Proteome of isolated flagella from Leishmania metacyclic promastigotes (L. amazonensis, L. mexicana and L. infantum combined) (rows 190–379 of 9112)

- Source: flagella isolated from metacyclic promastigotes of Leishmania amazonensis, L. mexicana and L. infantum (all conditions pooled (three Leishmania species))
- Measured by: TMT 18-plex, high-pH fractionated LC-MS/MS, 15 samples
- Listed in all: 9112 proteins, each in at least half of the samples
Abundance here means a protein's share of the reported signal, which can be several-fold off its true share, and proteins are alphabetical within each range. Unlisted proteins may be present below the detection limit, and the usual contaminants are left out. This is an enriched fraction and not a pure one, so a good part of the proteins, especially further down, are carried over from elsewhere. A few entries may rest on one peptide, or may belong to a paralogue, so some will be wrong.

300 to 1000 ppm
- A0A5Q2WYE3 Ribosomal protein L5
- cen Centrin
- CGC20_0010 HAD ATPase, P-type, IC family protein
- CGC20_0765 Probable eukaryotic initiation factor 4A
- CGC20_11000 Tubulin/FtsZ family, GTPase domain protein
- CGC20_14360 AMP deaminase
- CGC20_14700 Regulatory subunit of type II PKA R-subunit family protein
- CGC20_16175 Intraflagellar transport protein-like protein
- CGC20_17525 Cyclic nucleotide-binding domain family protein
- CGC20_17560 Carboxypeptidase Taq (M32) metallopeptidase family protein
- CGC20_17870 T-complex protein 1 subunit gamma
- CGC20_20570 Hypothetical_protein_conserved
- CGC20_22665 Cilia- and flagella-associated protein 20
- CGC20_24690 Intraflagellar transport protein C3
- CGC20_25705 U-box domain family protein
- CGC20_26190 Parkin co-regulated family protein
- CGC20_4445 AMP-binding enzyme family protein
- CGC20_7845 Paraflagellar rod family protein
- CGC20_9240 Metallopeptidase M24 family protein
- CGC21_0050 Anaphase-promoting complex subunit 4-like WD40 domain-containing protein
- CGC21_10195 Leucine Rich repeat family protein
- CGC21_13165 Clathrin heavy chain
- CGC21_17350 Kinesin-like protein
- CGC21_19720 Leucine Rich Repeat family protein
- CGC21_21985 Ribonucleoside-diphosphate reductase
- CGC21_3255 Enoyl-CoA hydratase/isomerase family protein
- CGC21_3280 Aconitate hydratase
- CGC21_33995 La domain family protein
- CGC21_34315 T-complex protein 1 subunit delta
- CGC21_4500 AhpC/TSA family/Thioredoxin-like, putative
- ef1g Elongation factor-1 gamma
- exgmp mannose-1-phosphate guanylyltransferase
- GH5_07611 Tubulin beta chain
- LDBPK_151540 Phosphodiesterase
- LDBPK_261960 Hypothetical_protein_conserved
- LDBPK_353110 Ubiquitin-like 1-activating enzyme E1A
- LdCL_010011400 EF-hand domain-containing protein
- LdCL_030008000 Flagellar associated protein
- LdCL_270016600 Intraflagellar transport protein 88, putative
- LdCL_360005600 Stress-inducible protein STI1-like
- LDHU3_13.1220 leucine--tRNA ligase
- LDHU3_20.0330 Enkuring_domain-containig_protein/GeneDB:LmjF.20. 0270
- LDHU3_34.3800 Hypothetical_protein_conserved
- LDHU3_36.9400 Hypothetical_protein_conserved
- LINF_010010000 Long-chain-fatty-acid-CoA_ligase_-_putative
- LINF_020008700 Proteasome_regulatory_non-ATPase_subunit_6_-_putative
- LINF_030007100 Long-chain-fatty-acid-CoA_ligase_-_putative
- LINF_070010300 Dynein_heavy_chain_-_N-terminal_region_2_-_putative
- LINF_080014100 Dpy-30_motif_containing_protein_-_putative
- LINF_090011200 Leucine-rich_repeat_protein_-__putative
- LINF_110014600 Leucine_Rich_repeat_-_putative
- LINF_130020100 SPRY_domain/HECT-domain_(Ubiquitin-transferase)_-_putative
- LINF_140017500 Kinesin_K39_-_putative
- LINF_150007800 Hypothetical_protein_-_conserved
- LINF_170007400 adenylate cyclase
- LINF_180018500 Hypothetical_protein_-_conserved
- LINF_210007200 Leucine_Rich_repeat /CHAT_domain_containing_protein_-_putative
- LINF_210019100 IQ_calmodulin-binding_motif_containing_protein_-_putative
- LINF_230005400 thioredoxin-dependent peroxiredoxin
- LINF_250019700 Hypothetical_protein_-_conserved
- LINF_250027000 2_-4-dihydroxyhept-2-ene-1_-7 -dioic_acid_aldolase_-_putative
- LINF_270023200 WD_domain_-_G-beta_repeat_-_putative
- LINF_290014400 ADP-ribosylation_factor-like_protein_3A_-_putative
- LINF_290015800 Hypothetical_protein_-_conserved
- LINF_290024200 Paraflagellar_rod_protein_1D_-_putative
- LINF_300035000 Glyceraldehyde-3-phosphate dehydrogenase
- LINF_300042200 Dynein regulatory complex subunit 3
- LINF_310024200 Hypothetical_protein_-_conserved
- LINF_330035600 Dynein axonemal intermediate chain 4
- LINF_340007400 Intraflagellar_transport_protein_81_-_putative
- LINF_340036200 EF-hand_domain_pair/EF-hand_domain/EF_hand_-_putative
- LINF_340048900 Hypothetical_protein_-_conserved
- LINF_350047100 Polyadenylate-binding protein
- LINF_360015800 Intraflagellar_transport_protein_122_-_putative
- LINF_360036800 Hypothetical_protein_-_conserved
- LINF_360052900 19S_proteasome_regulatory_subunit
- LINF_360068600 Paraflagellar_rod_component_-_putative
- LINF_360077600 Sperm_tail/Sperm_tail_C-terminal_domain_containing_protein_-_putative
- LINF_360078300 phosphoglycerate mutase (2,3-diphosphoglycerate-independent)
- LINJ_02_0520 Uncharacterized protein
- LINJ_05_0640 Uncharacterized protein
- LINJ_05_1020 Uncharacterized protein
- LINJ_11_1160 Eukaryotic peptide chain release factor GTP-binding subunit
- LINJ_11_1320 Uncharacterized protein
- LINJ_22_0490 Putative proteasome regulatory ATPase subunit 5
- LINJ_23_1190 Uncharacterized protein
- LINJ_23_1850 Cilia- and flagella-associated protein 53
- LINJ_25_1750 Uncharacterized protein
- LINJ_27_0680 Carbohydrate-binding/sugar hydrolysis domain-containing protein
- LINJ_27_1150 CCT-beta
- LINJ_27_1630 Uncharacterized protein
- LINJ_27_1870 Dpy-30_motif_containing_protein_-_putative
- LINJ_27_2050 Uncharacterized protein
- LINJ_28_0050 Dynein regulatory complex subunit 2
- LINJ_28_2280 Dynein light chain
- LINJ_31_0450 Putative cytoskeleton-associated protein CAP5.5
- LINJ_31_3290 Uncharacterized protein
- LINJ_33_3230 Flagellar Member 8
- LINJ_34_0580 Separase
- LINJ_34_1830 Uncharacterized protein
- LINJ_35_4060 Protein kinase A catalytic subunit isoform 1
- LMJF_13_1580 Ubiquitin-conjugating enzyme-like protein
- LMXM_01_0520 Putative long-chain-fatty-acid-CoA ligase
- LMXM_02_0700 Cilia- and flagella-associated protein 58 central coiled coil domain-containing protein
- LMXM_05_0040 Putative paraflagellar rod component par4
- LMXM_05_0100 Serine/threonine-protein phosphatase
- LMXM_06_0440 Uncharacterized protein
- LMXM_07_0480 Dynein heavy chain linker domain-containing protein
- LMXM_07_0930 Radial spokehead-like protein
- LMXM_08_1110 Stress-induced protein sti1
- LMXM_08_29_0150 Uncharacterized protein
- LMXM_08_29_0350 Uncharacterized protein
- LMXM_08_29_0620 Putative ABC transporter
- LMXM_08_29_2160 Rab GDP dissociation inhibitor
- LMXM_09_0740 E3 ubiquitin-protein ligase
- LMXM_10_1150 Cilia- and flagella-associated protein 45
- LMXM_11_0810 EF-hand domain-containing protein
- LMXM_12_0670 Cytochrome c oxidase subunit IV
- LMXM_13_1100 leucine--tRNA ligase
- LMXM_14_1060 Putative dynein heavy chain
- LMXM_14_1430 Uncharacterized protein
- LMXM_15_0540 Axonemal dynein intermediate chain protein
- LMXM_16_0760 Transaldolase
- LMXM_16_1410 Dynein regulatory complex protein 10
- LMXM_16_1550 Uncharacterized protein
- LMXM_17_0010 Uncharacterized protein
- LMXM_19_0150 Protein kinase domain-containing protein
- LMXM_19_0440 Putative nucleosome assembly protein
- LMXM_19_1120 Proteasome regulatory non-ATP-ase subunit,putative
- LMXM_19_1530 peptidylprolyl isomerase
- LMXM_20_0100 Phosphoglycerate kinase
- LMXM_20_1180 Calpain-like cysteine peptidase
- LMXM_21_0250 Phosphotransferase
- LMXM_21_0760 Proteasome regulatory non-ATP-ase subunit 5,putative
- LMXM_21_1250 adenylate kinase
- LMXM_21_1552 RNA helicase
- LMXM_21_1555 Letm1 RBD domain-containing protein
- LMXM_22_0730 Uncharacterized protein
- LMXM_22_1620 Abnormal spindle-like microcephaly-associated protein ASH domain-containing protein
- LMXM_23_1480 Pyridoxal phosphate homeostasis protein
- LMXM_24_0100 Enkurin domain-containing protein
- LMXM_24_0160 Flagellar associated protein
- LMXM_24_0280 Dynein intermediate-chain-like protein
- LMXM_24_0850 Triosephosphate isomerase
- LMXM_25_0420 Actin interacting protein 3-like C-terminal domain-containing protein
- LMXM_25_0720 Eukaryotic translation initiation factor 5A
- LMXM_25_0750 PPM-type phosphatase domain-containing protein
- LMXM_25_0910 Peptidyl-prolyl cis-trans isomerase
- LMXM_25_1920 Tetratricopeptide repeat protein 29
- LMXM_25_2020 (d)CMP kinase
- LMXM_27_0520 Putative radial spoke protein 3
- LMXM_27_0760 Putative small GTP-binding protein Rab1
- LMXM_27_1630 Uncharacterized protein
- LMXM_29_2390 Uncharacterized protein
- LMXM_29_3690 Tetratricopeptide repeat domain 39B
- LmxM_30_0950_1 Sodium stibogluconate resistance protein
- LMXM_30_3150 Cilia- and flagella-associated protein 43
- LMXM_31_0350 Uncharacterized protein
- LMXM_31_0360 Uncharacterized protein
- LMXM_31_1060 Putative dynein
- LMXM_31_2150 TOG domain-containing protein
- LMXM_31_2820 Proteasome regulatory non-ATP-ase subunit,putative
- LMXM_31_3010 AMP-activated protein kinase glycogen-binding domain-containing protein
- LMXM_31_3270 T-complex protein 1 subunit alpha
- LMXM_33_3670 H(+)-transporting two-sector ATPase
- LMXM_34_1010 non-specific serine/threonine protein kinase
- LMXM_34_1380 Mitochondrial processing peptidase, beta subunit,putative,metallo-peptidase, Clan ME, Family M16
- LMXM_34_1540 Putative reiske iron-sulfur protein
- LMXM_34_1810 Trypanin-like protein
- LMXM_34_2350 Xaa-Pro dipeptidase
- LMXM_34_3860 T-complex protein 1 subunit eta
- LMXM_34_4690 Uncharacterized protein
- LMXM_34_5340 Uncharacterized protein
- LMXM_36_1260 Fructose-bisphosphate aldolase
- LMXM_36_1430 Putative translation elongation factor 1-beta
- LMXM_36_2550 Uncharacterized protein
- LMXM_36_2880 Abnormal spindle-like microcephaly-associated protein ASH domain-containing protein
- LMXM_36_3590 Putative cysteine synthase
- LMXM_36_3840 glycine--tRNA ligase
- LMXM_36_5150 Kinesin motor domain-containing protein
- LMXM_36_5340 Uncharacterized protein
- LMXM_36_6380 Rib72 protein-like protein
- LMXM_36_6910 CCT-theta
- LMXM_36_6980 Putative eukaryotic translation initiation factor 3 subunit 8
- LtaPh_1309900 Proteasome regulatory ATPase subunit 2, putative
- pfk ATP-dependent 6-phosphofructokinase
- Q25262 Tubulin alpha chain
- Q8T6M2 Guanosine permease
- tr Trypanothione reductase
- TRYS Putative trypanothione synthetase